Proteome of mouse rod and cone photoreceptor segments in control mice (1 to 276 of 3040)

Photoreceptor segments, meaning the light-sensing outer segments together with the mitochondria-rich inner segments, were peeled from retinas of 2.5-month-old control mice with a layer-separation method and analysed by label-free mass spectrometry. These animals are the controls for a rod-specific Vhl knockout model.

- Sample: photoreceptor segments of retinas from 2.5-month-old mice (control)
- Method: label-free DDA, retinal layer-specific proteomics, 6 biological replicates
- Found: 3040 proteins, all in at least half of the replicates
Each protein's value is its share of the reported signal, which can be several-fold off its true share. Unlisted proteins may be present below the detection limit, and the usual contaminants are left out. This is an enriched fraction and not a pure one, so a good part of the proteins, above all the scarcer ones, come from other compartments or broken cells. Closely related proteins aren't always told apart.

- Sag [P20443]; 98000 ppm, usual location: cell projection and cilium
- Pkm [P52480]; 46000 ppm, usual location: cytoplasm and nucleus
- Gapdh [P16858]; 43000 ppm, usual location: cytoplasm and cytosol
- Eno1 [P17182]; 36000 ppm, usual location: cytoplasm and cell membrane
- Gnat1 [P20612]; 24000 ppm, usual location: cell projection and cilium
- Atp5f1b [P56480]; 23000 ppm, usual location: mitochondrion
- Atp5f1a [Q03265]; 20000 ppm, usual location: mitochondrion and cell membrane
- Ldha [P06151]; 18000 ppm, usual location: cytoplasm
- Rho [P15409]; 16000 ppm, usual location: membrane and cell projection
- Aldoa [P05064]; 14000 ppm, usual location: cytoplasm and myofibril
- Pgk1 [P09411]; 12000 ppm, usual location: cytoplasm and cytosol
- Mdh2 [P08249]; 12000 ppm, usual location: mitochondrion
- Gnb1 [P62874]; 11000 ppm
- Rps3a [P97351]; 11000 ppm, usual location: cytoplasm and nucleus
- Atp1a3 [Q6PIC6]; 11000 ppm, usual location: cell membrane
- Prph2 [P15499]; 10000 ppm, usual location: membrane and cell projection
- Hsp90aa1 [P07901]; 9600 ppm, usual location: nucleus and cytoplasm
- Pde6a [P27664]; 8300 ppm, usual location: cell membrane and cell projection
- Dync1h1 [Q9JHU4]; 7600 ppm, usual location: cytoplasm and cytoskeleton
- Got2 [P05202]; 6800 ppm, usual location: mitochondrion and cell membrane
- Tpi1 [P17751]; 6700 ppm, usual location: cytoplasm
- Grk1 [Q9WVL4]; 6700 ppm, usual location: membrane and cell projection
- Rcvrn [P34057]; 6600 ppm, usual location: photoreceptor inner segment and cell projection
- Crocc [Q8CJ40]; 6400 ppm, usual location: cytoplasm and cytoskeleton
- Slc25a5 [P51881]; 6200 ppm, usual location: mitochondrion and membrane
- Ckb [Q04447]; 6100 ppm, usual location: cytoplasm and cytosol
- Dpysl3 [Q62188]; 5800 ppm, usual location: cytoplasm and cell projection
- Pde6b [P23440]; 5700 ppm, usual location: membrane and cell projection
- Lmnb1 [P14733]; 5300 ppm, usual location: nucleus
- H4c1 [P62806]; 5100 ppm, usual location: nucleus and chromosome
- Hspa8 [P63017]; 5000 ppm, usual location: cytoplasm and melanosome
- Aco2 [Q99KI0]; 4800 ppm, usual location: mitochondrion
- Pgam1 [Q9DBJ1]; 4600 ppm
- Slc25a4 [P48962]; 4500 ppm, usual location: mitochondrion and membrane
- Gpi [P06745]; 4400 ppm, usual location: cytoplasm and secreted
- Rmdn3 [Q3UJU9]; 4400 ppm, usual location: mitochondrion and cytoplasm
- Mdh1 [P14152]; 4400 ppm, usual location: cytoplasm and cytosol
- Slc25a3 [Q8VEM8]; 4100 ppm, usual location: mitochondrion
- Rom1 [P32958]; 4000 ppm, usual location: photoreceptor inner segment membrane and photoreceptor outer segment membrane
- Pdc [Q9QW08]; 3900 ppm, usual location: cytoplasm and cytosol
- Vdac2 [Q60930]; 3900 ppm, usual location: mitochondrion and membrane
- Impg1 [Q8R1W8]; 3800 ppm, usual location: cell projection and cilium
- Vdac1 [Q60932]; 3800 ppm, usual location: mitochondrion and cell membrane
- Got1 [P05201]; 3600 ppm, usual location: cytoplasm
- Pfkl [P12382]; 3500 ppm, usual location: cytoplasm
- Nsf [P46460]; 3400 ppm, usual location: cytoplasm
- Hk2 [O08528]; 3400 ppm, usual location: mitochondrion and cytoplasm
- Rs1 [Q9Z1L4]; 3400 ppm, usual location: secreted and cell membrane
- Abca4 [O35600]; 3300 ppm, usual location: membrane and endoplasmic reticulum
- Hspd1 [P63038]; 3200 ppm, usual location: mitochondrion
- Map1b [P14873]; 3200 ppm, usual location: cytoplasm and cytoskeleton
- Trim3 [Q9R1R2]; 3100 ppm, usual location: cytoplasm and early endosome
- Immt [Q8CAQ8]; 3000 ppm, usual location: mitochondrion
- Nup85 [Q8R480]; 3000 ppm, usual location: nucleus and nuclear pore complex
- Stxbp1 [O08599]; 3000 ppm, usual location: cytoplasm and cytosol
- Rps27a [P62983]; 2900 ppm, usual location: cytoplasm and nucleus
- Uba1 [Q02053]; 2900 ppm, usual location: cytoplasm and mitochondrion
- Atp5f1c [Q91VR2]; 2900 ppm, usual location: mitochondrion
- Ca2 [P00920]; 2900 ppm, usual location: cytoplasm and cell membrane
- Tubb5 [P99024]; 2800 ppm, usual location: cytoplasm and cytoskeleton
- Gucy2e [P52785]; 2800 ppm, usual location: photoreceptor outer segment membrane and endoplasmic reticulum
- Rlbp1 [Q9Z275]; 2700 ppm, usual location: cytoplasm
- Cltc [Q68FD5]; 2700 ppm, usual location: cytoplasmic vesicle membrane and membrane
- Rgs9 [O54828]; 2600 ppm, usual location: membrane
- Glo1 [Q9CPU0]; 2600 ppm
- Uqcrc2 [Q9DB77]; 2500 ppm, usual location: mitochondrion
- Atp1b2 [P14231]; 2500 ppm, usual location: cell membrane
- Slc25a12 [Q8BH59]; 2300 ppm, usual location: mitochondrion
- Ppa1 [Q9D819]; 2300 ppm, usual location: cytoplasm
- Impg2 [Q80XH2]; 2300 ppm, usual location: photoreceptor outer segment membrane and photoreceptor inner segment membrane
- Ncam1 [P13595]; 2200 ppm, usual location: cell membrane
- Prdx2 [Q61171]; 2200 ppm, usual location: cytoplasm
- Glul [P15105]; 2200 ppm, usual location: cytoplasm and cytosol
- Cs [Q9CZU6]; 2000 ppm, usual location: mitochondrion
- Pebp1 [P70296]; 1900 ppm, usual location: cytoplasm
- Ndufs1 [Q91VD9]; 1900 ppm, usual location: mitochondrion
- Uqcrc1 [Q9CZ13]; 1900 ppm, usual location: mitochondrion
- Impdh1 [P50096]; 1800 ppm, usual location: cytoplasm and nucleus
- Mtco2 [P00405]; 1800 ppm, usual location: mitochondrion
- Hk1 [P17710]; 1700 ppm, usual location: mitochondrion and cytoplasm
- Acta1 [P68134]; 1700 ppm, usual location: cytoplasm and cytoskeleton
- Rbp3 [P49194]; 1700 ppm, usual location: secreted and extracellular space
- Sod2 [P09671]; 1700 ppm, usual location: mitochondrion
- Idh3a [Q9D6R2]; 1700 ppm, usual location: mitochondrion
- Ppia [P17742]; 1600 ppm, usual location: cytoplasm and secreted
- Rbm22 [Q8BHS3]; 1600 ppm, usual location: nucleus and cytoplasm
- Cse1l [Q9ERK4]; 1600 ppm, usual location: cytoplasm and nucleus
- Calr [P14211]; 1600 ppm, usual location: endoplasmic reticulum and cytoplasm
- Pfkp [Q9WUA3]; 1600 ppm, usual location: cytoplasm
- Taldo1 [Q93092]; 1500 ppm, usual location: nucleus and cytoplasm
- Eef1a1 [P10126]; 1500 ppm, usual location: cytoplasm and nucleus
- Park7 [Q99LX0]; 1500 ppm, usual location: cell membrane and cytoplasm
- Rps4x [P62702]; 1500 ppm, usual location: cytoplasm and nucleus
- Mgarp [Q8VI64]; 1500 ppm, usual location: mitochondrion
- Vcp [Q01853]; 1500 ppm, usual location: cytoplasm and cytosol
- Dld [O08749]; 1500 ppm, usual location: mitochondrion and nucleus
- Tulp1 [Q9Z273]; 1400 ppm, usual location: cytoplasm and cell membrane
- Sod1 [P08228]; 1400 ppm, usual location: cytoplasm and nucleus
- Sucla2 [Q9Z2I9]; 1400 ppm, usual location: mitochondrion
- Bsg [P18572]; 1400 ppm, usual location: cell membrane and photoreceptor inner segment
- Hmgb1 [P63158]; 1400 ppm, usual location: nucleus and cytoplasm
- Aldoc [P05063]; 1400 ppm
- H2bc18 [Q64525]; 1300 ppm, usual location: nucleus and chromosome
- Tkt [P40142]; 1300 ppm
- Hsp90b1 [P08113]; 1300 ppm, usual location: endoplasmic reticulum and sarcoplasmic reticulum lumen
- Sdha [Q8K2B3]; 1300 ppm, usual location: mitochondrion
- Hspa9 [P38647]; 1300 ppm, usual location: mitochondrion and nucleus
- Hspa4l [P48722]; 1300 ppm, usual location: cytoplasm and nucleus
- Eef2 [P58252]; 1300 ppm, usual location: cytoplasm and nucleus
- Atp1a1 [Q8VDN2]; 1300 ppm, usual location: cell membrane and basolateral cell membrane
- Cnga1 [P29974]; 1300 ppm, usual location: cell membrane
- Alg2 [Q9DBE8]; 1300 ppm, usual location: endoplasmic reticulum
- Ywhae [P62259]; 1300 ppm, usual location: nucleus and cytoplasm
- Eno2 [P17183]; 1300 ppm, usual location: cytoplasm and cell membrane
- H2ac25 [Q8BFU2]; 1300 ppm, usual location: nucleus and chromosome
- Cct8 [P42932]; 1200 ppm, usual location: cytoplasm and cytoskeleton
- Hspa1a [Q61696]; 1200 ppm, usual location: cytoplasm and nucleus
- Acly [Q91V92]; 1200 ppm, usual location: cytoplasm and cytosol
- Bbs5 [Q9CZQ9]; 1200 ppm, usual location: cell projection and cilium membrane
- Atp6v1a [P50516]; 1200 ppm, usual location: cytoplasm and cytosol
- Atp5po [Q9DB20]; 1200 ppm, usual location: mitochondrion
- Gstp1 [P19157]; 1200 ppm, usual location: cytoplasm and mitochondrion
- Ckmt1 [P30275]; 1200 ppm, usual location: mitochondrion
- Hspa5 [P20029]; 1200 ppm, usual location: endoplasmic reticulum and melanosome
- Hmgb2 [P30681]; 1100 ppm, usual location: nucleus and chromosome
- Epb41l2 [O70318]; 1100 ppm, usual location: cytoplasm and cytoskeleton
- Sptan1 [P16546]; 1100 ppm, usual location: cytoplasm and cytoskeleton
- Hnrnpa2b1 [O88569]; 1100 ppm, usual location: nucleus and nucleoplasm
- Gnb5 [P62881]; 1100 ppm, usual location: membrane
- Sbds [P70122]; 1100 ppm, usual location: cytoplasm and nucleus
- Rdh12 [Q8BYK4]; 1100 ppm
- Hprt1 [P00493]; 1100 ppm, usual location: cytoplasm
- Slc25a11 [Q9CR62]; 1100 ppm, usual location: mitochondrion
- Rps3 [P62908]; 1100 ppm, usual location: cytoplasm and nucleus
- Stx3 [Q64704]; 1000 ppm, usual location: membrane and photoreceptor inner segment
- Xab2 [Q9DCD2]; 1000 ppm, usual location: nucleus
- Rgs9bp [Q148R9]; 980 ppm, usual location: membrane
- Anp32e [P97822]; 970 ppm, usual location: cytoplasm and nucleus
- Cct2 [P80314]; 950 ppm, usual location: cytoplasm
- Ogdh [Q60597]; 950 ppm, usual location: mitochondrion and nucleus
- Dlat [Q8BMF4]; 950 ppm, usual location: mitochondrion
- Atp5pd [Q9DCX2]; 940 ppm, usual location: mitochondrion
- Dpysl2 [O08553]; 940 ppm, usual location: cytoplasm and cytosol
- Atp5pb [Q9CQQ7]; 940 ppm, usual location: mitochondrion
- Pdia3 [P27773]; 940 ppm, usual location: endoplasmic reticulum and melanosome
- Cox4i1 [P19783]; 930 ppm, usual location: mitochondrion
- Arl3 [Q9WUL7]; 930 ppm, usual location: Golgi and cytoplasm
- Gls [D3Z7P3]; 920 ppm, usual location: mitochondrion and cytoplasm
- Ahcy [P50247]; 920 ppm, usual location: cytoplasm and melanosome
- Cct6a [P80317]; 920 ppm, usual location: cytoplasm
- Pabpc1 [P29341]; 920 ppm, usual location: cytoplasm and stress granule
- Cct3 [P80318]; 910 ppm, usual location: cytoplasm
- Me1 [P06801]; 900 ppm, usual location: cytoplasm
- Idh1 [O88844]; 890 ppm, usual location: cytoplasm and cytosol
- Opn1sw [P51491]; 880 ppm, usual location: cell membrane and photoreceptor inner segment
- Kif1b [Q60575]; 880 ppm, usual location: cytoplasm and cytoskeleton
- P4hb [P09103]; 870 ppm, usual location: endoplasmic reticulum and melanosome
- Ndufv1 [Q91YT0]; 870 ppm, usual location: mitochondrion
- Stip1 [Q60864]; 850 ppm, usual location: cytoplasm and nucleus
- Prkar2a [P12367]; 840 ppm, usual location: cytoplasm and cell membrane
- Uqcrfs1 [Q9CR68]; 840 ppm, usual location: mitochondrion
- Rhot2 [Q8JZN7]; 830 ppm, usual location: mitochondrion
- Dbt [P53395]; 830 ppm, usual location: mitochondrion
- Pacsin1 [Q61644]; 830 ppm, usual location: cytoplasm and cell projection
- Cct5 [P80316]; 820 ppm, usual location: cytoplasm and cytoskeleton
- Npepps [Q11011]; 820 ppm, usual location: cytoplasm and cytosol
- Unc119 [Q9Z2R6]; 810 ppm, usual location: cytoplasm and cytoskeleton
- Trappc12 [Q8K2L8]; 810 ppm, usual location: endoplasmic reticulum and nucleus
- Atp6v1b2 [P62814]; 800 ppm, usual location: apical cell membrane and melanosome
- Oxct1 [Q9D0K2]; 800 ppm, usual location: mitochondrion
- Eprs1 [Q8CGC7]; 800 ppm, usual location: cytoplasm and cytosol
- Map4 [P27546]; 790 ppm, usual location: cytoplasm and cytoskeleton
- Tufm [Q8BFR5]; 780 ppm, usual location: mitochondrion
- Faim [Q9WUD8]; 780 ppm, usual location: cytoplasm
- Prdx1 [P35700]; 780 ppm, usual location: cytoplasm
- Rack1 [P68040]; 780 ppm, usual location: cell membrane and cytoplasm
- Map2 [P20357]; 770 ppm, usual location: cytoplasm and cytoskeleton
- Sptbn1 [Q62261]; 770 ppm, usual location: cytoplasm and cytoskeleton
- Kcnb1 [Q03717]; 770 ppm, usual location: cell membrane and perikaryon
- Blvra [Q9CY64]; 770 ppm, usual location: cytoplasm and cytosol
- Canx [P35564]; 770 ppm, usual location: endoplasmic reticulum and mitochondrion
- Hnrnpk [P61979]; 760 ppm, usual location: cytoplasm and nucleus
- Cct4 [P80315]; 760 ppm, usual location: cytoplasm and melanosome
- Rpl3 [P27659]; 760 ppm, usual location: nucleus and nucleolus
- Rer1 [Q9CQU3]; 760 ppm, usual location: Golgi
- Hibadh [Q99L13]; 760 ppm, usual location: mitochondrion
- Rplp0 [P14869]; 750 ppm, usual location: nucleus and cytoplasm
- Nelfcd [Q922L6]; 750 ppm, usual location: nucleus
- H1-2 [P15864]; 740 ppm, usual location: nucleus and chromosome
- Eef1g [Q9D8N0]; 730 ppm
- Hnrnpm [Q9D0E1]; 730 ppm, usual location: nucleus
- Ldhb [P16125]; 720 ppm, usual location: cytoplasm and mitochondrion
- Fh [P97807]; 720 ppm, usual location: mitochondrion and cytoplasm
- Acadm [P45952]; 710 ppm, usual location: mitochondrion
- Acat1 [Q8QZT1]; 710 ppm, usual location: mitochondrion
- Rpl6 [P47911]; 700 ppm, usual location: cytoplasm and cytosol
- Lsm8 [Q6ZWM4]; 690 ppm, usual location: nucleus
- Ran [P62827]; 670 ppm, usual location: nucleus and cytoplasm
- Nadk2 [Q8C5H8]; 670 ppm, usual location: mitochondrion
- Farsb [Q9WUA2]; 660 ppm, usual location: cytoplasm
- Acsl6 [Q91WC3]; 660 ppm, usual location: mitochondrion and peroxisome
- Rpn1 [Q91YQ5]; 660 ppm, usual location: endoplasmic reticulum
- Ndufs2 [Q91WD5]; 660 ppm, usual location: mitochondrion
- Gdi1 [P50396]; 650 ppm, usual location: cytoplasm and Golgi
- Gnb3 [Q61011]; 640 ppm
- Hdlbp [Q8VDJ3]; 640 ppm, usual location: cytoplasm and nucleus
- Ywhaz [P63101]; 640 ppm, usual location: cytoplasm and melanosome
- Hspa4 [Q61316]; 630 ppm, usual location: cytoplasm
- Hnrnpu [Q8VEK3]; 630 ppm, usual location: nucleus and chromosome
- Rhot1 [Q8BG51]; 620 ppm, usual location: mitochondrion
- Oat [P29758]; 620 ppm, usual location: mitochondrion
- Hadhb [Q99JY0]; 620 ppm, usual location: mitochondrion and endoplasmic reticulum
- Ap1b1 [O35643]; 620 ppm, usual location: cytoplasmic vesicle and clathrin-coated vesicle membrane
- H1-4 [P43274]; 620 ppm, usual location: nucleus and chromosome
- Tcp1 [P11983]; 620 ppm, usual location: cytoplasm and cytosol
- Ppa2 [Q91VM9]; 620 ppm, usual location: mitochondrion
- Dars1 [Q922B2]; 620 ppm, usual location: cytoplasm
- Cct7 [P80313]; 610 ppm, usual location: cytoplasm
- Atp5f1d [Q9D3D9]; 610 ppm, usual location: mitochondrion
- Rpsa [P14206]; 610 ppm, usual location: cell membrane and cytoplasm
- Serbp1 [Q9CY58]; 600 ppm, usual location: cytoplasm and nucleus
- Guk1 [Q64520]; 600 ppm, usual location: photoreceptor inner segment and cytoplasm
- Hadha [Q8BMS1]; 600 ppm, usual location: mitochondrion
- Purb [O35295]; 600 ppm, usual location: nucleus
- Pgd [Q9DCD0]; 600 ppm, usual location: cytoplasm
- Anp32a [O35381]; 600 ppm, usual location: nucleus and cytoplasm
- Glud1 [P26443]; 580 ppm, usual location: mitochondrion and endoplasmic reticulum
- Acad8 [Q9D7B6]; 580 ppm, usual location: mitochondrion
- Aars1 [Q8BGQ7]; 580 ppm, usual location: cytoplasm and nucleus
- Npm1 [Q61937]; 580 ppm, usual location: nucleus and nucleolus
- Cand1 [Q6ZQ38]; 580 ppm, usual location: cytoplasm and nucleus
- Dync1li1 [Q8R1Q8]; 570 ppm, usual location: cytoplasm and chromosome
- Ncl [P09405]; 560 ppm, usual location: nucleus and nucleolus
- Agpat3 [Q9D517]; 560 ppm, usual location: endoplasmic reticulum and nucleus
- Fkbp4 [P30416]; 560 ppm, usual location: cytoplasm and cytosol
- Gpx4 [O70325]; 560 ppm, usual location: mitochondrion and cytoplasm
- Psmc5 [P62196]; 550 ppm, usual location: cytoplasm and nucleus
- Impa1 [O55023]; 550 ppm, usual location: cytoplasm
- Slc25a22 [Q9D6M3]; 540 ppm, usual location: mitochondrion
- Dlst [Q9D2G2]; 530 ppm, usual location: mitochondrion and nucleus
- Prdx6 [O08709]; 530 ppm, usual location: cytoplasm and lysosome
- Cpsf3 [Q9QXK7]; 530 ppm, usual location: nucleus
- Samm50 [Q8BGH2]; 530 ppm, usual location: mitochondrion and cytoplasm
- Cycs [P62897]; 520 ppm, usual location: mitochondrion
- Ppm1h [Q3UYC0]; 520 ppm, usual location: nucleus and cytoplasm
- Suclg1 [Q9WUM5]; 520 ppm, usual location: mitochondrion
- Rps16 [P14131]; 520 ppm, usual location: cytoplasm and nucleus
- Lpcat1 [Q3TFD2]; 510 ppm, usual location: endoplasmic reticulum and Golgi
- Rps18 [P62270]; 510 ppm, usual location: cytoplasm
- Gspt1 [Q8R050]; 510 ppm
- Prdx5 [P99029]; 500 ppm, usual location: mitochondrion and cytoplasm
- Ndufa10 [Q99LC3]; 500 ppm, usual location: mitochondrion
- Me2 [Q99KE1]; 500 ppm, usual location: mitochondrion
- Pura [P42669]; 490 ppm, usual location: nucleus
- Tuba4a [P68368]; 490 ppm, usual location: cytoplasm and cytoskeleton
- Lgalsl [Q8VED9]; 490 ppm
- Hnrnpa1 [P49312]; 490 ppm, usual location: nucleus and cytoplasm
- Wdr1 [O88342]; 490 ppm, usual location: cytoplasm and cytoskeleton
- Eif5a [P63242]; 490 ppm, usual location: cytoplasm and nucleus
- Hnrnpf [Q9Z2X1]; 480 ppm, usual location: nucleus and nucleoplasm
- Dctn1 [O08788]; 480 ppm, usual location: cytoplasm and cytoskeleton
- Blmh [Q8R016]; 480 ppm, usual location: cytoplasm and cytoplasmic granule
- Ndufa4 [Q62425]; 480 ppm, usual location: mitochondrion
- Ktn1 [Q61595]; 480 ppm, usual location: endoplasmic reticulum
- Gnat2 [P50149]; 480 ppm, usual location: cell projection and cilium
- Rpl26 [P61255]; 480 ppm, usual location: cytoplasm
- Prdx3 [P20108]; 470 ppm, usual location: mitochondrion and cytoplasm
- Prpf19 [Q99KP6]; 470 ppm, usual location: nucleus and nucleoplasm
- Cox5a [P12787]; 470 ppm, usual location: mitochondrion
- Hspe1 [Q64433]; 470 ppm, usual location: mitochondrion
- Rps11 [P62281]; 470 ppm, usual location: cytoplasm and nucleus
- H1-5 [P43276]; 470 ppm, usual location: nucleus and chromosome
- Lamp1 [P11438]; 470 ppm, usual location: lysosome and endosome membrane
- Idh3g [P70404]; 460 ppm, usual location: mitochondrion
- Msi2 [Q920Q6]; 460 ppm, usual location: cytoplasm
- Rplp2 [P99027]; 460 ppm

The phototransduction machinery (S-arrestin, transducin alpha, rhodopsin, PDE6 subunits, rhodopsin kinase, peripherin-2, ROM1) and ATP synthase subunits dominate, reflecting outer-segment discs and the mitochondria packed in the inner segments. Rootletin marks the ciliary rootlet. Some nuclear proteins such as lamin B1 and histone H4 indicate modest carryover from the adjacent nuclear layer.